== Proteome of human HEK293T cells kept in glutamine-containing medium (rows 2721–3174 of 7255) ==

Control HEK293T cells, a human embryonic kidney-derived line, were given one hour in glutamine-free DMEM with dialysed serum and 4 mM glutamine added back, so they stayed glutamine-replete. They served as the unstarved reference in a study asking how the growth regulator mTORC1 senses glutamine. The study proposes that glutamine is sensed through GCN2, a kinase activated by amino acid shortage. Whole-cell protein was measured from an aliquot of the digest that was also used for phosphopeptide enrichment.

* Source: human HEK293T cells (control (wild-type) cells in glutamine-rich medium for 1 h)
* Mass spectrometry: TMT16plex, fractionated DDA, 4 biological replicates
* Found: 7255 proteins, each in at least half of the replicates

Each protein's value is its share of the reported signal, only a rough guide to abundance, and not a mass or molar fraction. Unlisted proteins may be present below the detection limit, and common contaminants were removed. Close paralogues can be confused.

rank,gene,share (ppm)
2721,CDH2,69
2722,CHMP4A,69
2723,GGA2,69
2724,KIF1A,69
2725,HIBADH,69
2726,CAPNS1,69
2727,POLD3,69
2728,TMEM33,69
2729,MGME1,69
2730,COASY,69
2731,RTN4IP1,69
2732,BAG5,69
2733,NT5C,69
2734,SUMF2,68
2735,L1RE1,68
2736,GFUS,68
2737,MRPL49,68
2738,NSD1,68
2739,SEC61B,68
2740,PHF8,68
2741,LMAN2L,68
2742,PATL1,68
2743,ADI1,68
2744,PINX1,68
2745,ELP2,68
2746,RAB3D,68
2747,PCYOX1,68
2748,MAP2K7,68
2749,ARHGEF12,68
2750,EXD2,68
2751,MAVS,68
2752,KIFC1,68
2753,TMA7,68
2754,SOD1,68
2755,SDCBP,67
2756,NCAPG2,67
2757,CD151,67
2758,DDA1,67
2759,LSM7,67
2760,UNG,67
2761,IFT81,67
2762,WARS2,67
2763,HSD17B12,67
2764,COPS7A,67
2765,PAFAH1B2,67
2766,CAND2,67
2767,TUT4,67
2768,NPM3,67
2769,ZNF281,66
2770,IGBP1,66
2771,TECR,66
2772,ZNF768,66
2773,HOOK3,66
2774,VPS13C,66
2775,COQ5,66
2776,EXOSC3,66
2777,PIBF1,66
2778,WBP4,66
2779,BCAT1,66
2780,DHRS4,66
2781,PPIL2,66
2782,MRPS35,66
2783,SLC12A2,66
2784,TTC5,66
2785,DUSP3,66
2786,ANAPC10,66
2787,DCPS,66
2788,HAUS7,66
2789,AAR2,66
2790,POGLUT3,66
2791,COG4,66
2792,NUDCD1,66
2793,ARAF,66
2794,GTPBP10,66
2795,NOL7,66
2796,WAC,66
2797,COG7,65
2798,GDAP1,65
2799,ZBTB10,65
2800,EED,65
2801,SLX9,65
2802,CTBP1,65
2803,EEF1E1,65
2804,NUP43,65
2805,PEX5,65
2806,ARPC1B,65
2807,TIMM8B,65
2808,MMTAG2,65
2809,BCAR1,65
2810,BABAM2,65
2811,SMAD4,65
2812,C8orf33,65
2813,RB1CC1,65
2814,CDK5RAP2,65
2815,EXOC4,65
2816,DYNLL1,65
2817,RAVER1,65
2818,KIF3B,64
2819,FAM3C,64
2820,DUS1L,64
2821,LMO7,64
2822,ATM,64
2823,ASMTL,64
2824,MYL6B,64
2825,RPL37A,64
2826,MRPL46,64
2827,MICALL1,64
2828,GOLGA5,64
2829,SNTB2,64
2830,WIPF2,64
2831,HNRNPLL,64
2832,PIGS,64
2833,NIPSNAP3A,64
2834,C1orf52,64
2835,YAP1,64
2836,SMARCD2,64
2837,DVL2,64
2838,DPCD,64
2839,ILVBL,64
2840,MRFAP1,64
2841,RBM15B,64
2842,NME7,64
2843,ORC6,64
2844,RMDN1,63
2845,PIGK,63
2846,PELO,63
2847,MAP3K7,63
2848,UBAP2,63
2849,COG8,63
2850,EDRF1,63
2851,RELCH,63
2852,DHX40,63
2853,SLC38A1,63
2854,MRPL22,63
2855,LSM14B,63
2856,TMEM126A,63
2857,COMMD4,63
2858,SMC6,63
2859,NUDCD2,63
2860,LGALS3,63
2861,TRMT1,63
2862,NCSTN,63
2863,EXOC6B,63
2864,IDI1,63
2865,SGPL1,63
2866,NIP7,63
2867,MRPL53,62
2868,TRAPPC6B,62
2869,YRDC,62
2870,IKBIP,62
2871,MKLN1,62
2872,UBE2E3,62
2873,HEATR3,62
2874,CNOT9,62
2875,CENPE,62
2876,GOLPH3,62
2877,CAMKK2,62
2878,MTMR6,62
2879,FAM162A,62
2880,INTS6,62
2881,SPECC1L,62
2882,CRTAP,62
2883,UQCC2,62
2884,ARMC8,62
2885,ATP5MG,62
2886,MRPS23,62
2887,LZIC,62
2888,RNASEH2A,62
2889,ATG4B,62
2890,ECE1,62
2891,C11orf98,62
2892,SPECC1,62
2893,PRPF39,62
2894,RPAP1,62
2895,PAPSS2,62
2896,ATG2B,62
2897,RELA,61
2898,NGDN,61
2899,NT5DC3,61
2900,RNF14,61
2901,TPM1,61
2902,SPCS2,61
2903,USP19,61
2904,PPM1A,61
2905,B4GAT1,61
2906,TBCC,61
2907,SSR3,61
2908,GCLM,61
2909,KNOP1,61
2910,RNMT,61
2911,BROX,61
2912,BLM,61
2913,QDPR,61
2914,QTRT2,61
2915,LYN,61
2916,STX5,61
2917,ABHD14B,61
2918,GPAT4,61
2919,CRYZL1,61
2920,DDX51,61
2921,PXN,61
2922,DIS3L2,61
2923,ANAPC2,61
2924,COG1,60
2925,TEX264,60
2926,USP8,60
2927,PI4KA,60
2928,TMEM87A,60
2929,NIPSNAP1,60
2930,STXBP1,60
2931,NAA35,60
2932,NDRG2,60
2933,MIEN1,60
2934,PPT1,60
2935,RAB9A,60
2936,YES1,60
2937,UQCRH,60
2938,ATP2B4,60
2939,UIMC1,60
2940,MRPL18,60
2941,TSPYL1,60
2942,BPNT2,60
2943,SPAG5,60
2944,STX8,60
2945,UCK2,60
2946,CDKN2A,60
2947,INTS7,59
2948,HMGN1,59
2949,TAF6,59
2950,AFG1L,59
2951,NDUFS4,59
2952,FAM91A1,59
2953,HEXIM1,59
2954,PRKAB1,59
2955,VARS2,59
2956,ATR,59
2957,UFM1,59
2958,FSAF1,59
2959,TERF2,59
2960,GGA1,59
2961,GCFC2,59
2962,NCKIPSD,59
2963,DSCC1,59
2964,CCDC25,59
2965,ASRGL1,59
2966,SKP2,59
2967,BTF3L4,59
2968,RABL6,59
2969,GORASP2,59
2970,WDR5,59
2971,RBM7,59
2972,MED17,59
2973,VIPAS39,59
2974,SLIT2,59
2975,CCDC43,59
2976,TBC1D9B,58
2977,RNF113A,58
2978,DPF2,58
2979,GSTA4,58
2980,TLE1,58
2981,NKAP,58
2982,ACAD11,58
2983,KIF3A,58
2984,SELENOF,58
2985,FASTKD5,58
2986,CDKAL1,58
2987,CIZ1,58
2988,SDE2,58
2989,NOM1,58
2990,NTPCR,58
2991,SLU7,58
2992,EP300,58
2993,PDPK1,58
2994,WASL,58
2995,CTTNBP2NL,58
2996,OBSCN,58
2997,CAMK2G,58
2998,SNCG,58
2999,ERLIN1,58
3000,MSI2,58
3001,TMEM30A,58
3002,STXBP4,58
3003,PPM1F,57
3004,KDM3A,57
3005,ASCC1,57
3006,PREPL,57
3007,MTX2,57
3008,PEF1,57
3009,DHODH,57
3010,UBL5,57
3011,PRUNE1,57
3012,KIF22,57
3013,CNOT2,57
3014,PPCS,57
3015,PAM16,57
3016,NDUFB9,57
3017,PHKA1,57
3018,WFS1,57
3019,TBK1,57
3020,MFN2,57
3021,CTU2,57
3022,BAIAP2L1,57
3023,EIF1AD,57
3024,GTF3C2,57
3025,GAA,57
3026,SLC7A1,57
3027,PCF11,56
3028,WDR74,56
3029,DIP2B,56
3030,CPSF4,56
3031,SNRPE,56
3032,CWC27,56
3033,LYPLAL1,56
3034,ITPR3,56
3035,MLLT1,56
3036,MAP1S,56
3037,THEM6,56
3038,BANF1,56
3039,HAX1,56
3040,HEATR5B,56
3041,USP34,56
3042,ERI3,56
3043,GINS2,56
3044,PIH1D1,56
3045,TRIP4,56
3046,GALNT1,56
3047,NFKB1,56
3048,GGPS1,56
3049,HARS2,56
3050,ARF5,56
3051,WDR77,56
3052,PGGT1B,56
3053,TMEM263,55
3054,TRIP6,55
3055,TDP1,55
3056,PEX14,55
3057,UBE2V1,55
3058,RRP36,55
3059,TIA1,55
3060,RHOT1,55
3061,CIRBP,55
3062,DHRS7,55
3063,SCO2,55
3064,TPMT,55
3065,GNB2,55
3066,SOAT1,55
3067,ACAP2,55
3068,SLC27A2,55
3069,CCDC59,55
3070,SENP3,55
3071,SQLE,55
3072,ERAL1,55
3073,GDPD1,55
3074,LGALS1,55
3075,SMAD5,55
3076,NCDN,55
3077,FOXRED1,55
3078,BRCA1,55
3079,TIMM8A,54
3080,PARD6B,54
3081,NHERF2,54
3082,RNF25,54
3083,TFCP2,54
3084,MRPS18B,54
3085,CD9,54
3086,SMYD5,54
3087,KIAA1143,54
3088,CAMK4,54
3089,PPAN,54
3090,TSR2,54
3091,TBC1D24,54
3092,KIF7,54
3093,BACC1,54
3094,MCU,54
3095,MASTL,54
3096,RPL35,54
3097,GATB,54
3098,PDLIM7,54
3099,MPG,54
3100,RBMXL1,54
3101,PIK3C3,54
3102,ZC3H8,54
3103,MAGED1,54
3104,HMCES,54
3105,TONSL,54
3106,VWA8,54
3107,VMA21,54
3108,METTL14,53
3109,TBC1D10B,53
3110,CXXC1,53
3111,CEP135,53
3112,MVD,53
3113,MICU1,53
3114,DPH2,53
3115,TMEM201,53
3116,ARAP1,53
3117,FRA10AC1,53
3118,GMPPB,53
3119,MRPL43,53
3120,EMC3,53
3121,TNKS1BP1,53
3122,COG2,53
3123,RMDN3,53
3124,CCNA2,53
3125,DHRS11,53
3126,GPN1,53
3127,EPS8,53
3128,MARK2,53
3129,ITPA,53
3130,VASP,53
3131,MECP2,53
3132,COPS7B,53
3133,PTCD1,52
3134,MCRIP1,52
3135,RAB4A,52
3136,VPS33A,52
3137,HSPB8,52
3138,GBE1,52
3139,CHM,52
3140,PMVK,52
3141,ARL14EP,52
3142,INTS2,52
3143,LRSAM1,52
3144,NDRG3,52
3145,RIPK1,52
3146,DTNA,52
3147,ABT1,52
3148,YJU2,52
3149,ATP6V0D1,52
3150,SNF8,52
3151,COG6,52
3152,CAPZA2,52
3153,SLC25A20,52
3154,ITCH,52
3155,CFAP20,52
3156,MBNL1,52
3157,ANAPC4,52
3158,MAPT,52
3159,MRPS30,52
3160,MAZ,52
3161,TARBP2,52
3162,FAIM,52
3163,ASAP1,52
3164,RAB23,52
3165,ATG5,52
3166,ELMO2,52
3167,LIMD1,51
3168,FSD1,51
3169,CD44,51
3170,RBIS,51
3171,SLC6A15,51
3172,ECD,51
3173,PTGR1,51
3174,TMED2,51